Canis lupus CCDC56, Uncharacterized protein

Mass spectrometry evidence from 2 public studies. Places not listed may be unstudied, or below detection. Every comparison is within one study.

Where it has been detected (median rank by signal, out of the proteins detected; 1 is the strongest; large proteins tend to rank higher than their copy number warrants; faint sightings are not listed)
endothelial colony-forming cells [rank 2600 of 7200 (1 study)]

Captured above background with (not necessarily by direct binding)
claudin 10b pull-down vs GFP alone [anti-GFP pull-downs from MDCK-C7 cells expressing tagged human claudins or GFP]: 2.3x (n=4)
claudin 11 pull-down vs GFP alone [anti-GFP pull-downs from MDCK-C7 cells expressing tagged human claudins or GFP]: 2.2x (n=4)
claudin 12 pull-down vs GFP alone [anti-GFP pull-downs from MDCK-C7 cells expressing tagged human claudins or GFP]: 3x (n=4)
claudin 5 pull-down vs GFP alone [anti-GFP pull-downs from MDCK-C7 cells expressing tagged human claudins or GFP]: 2.4x (n=4)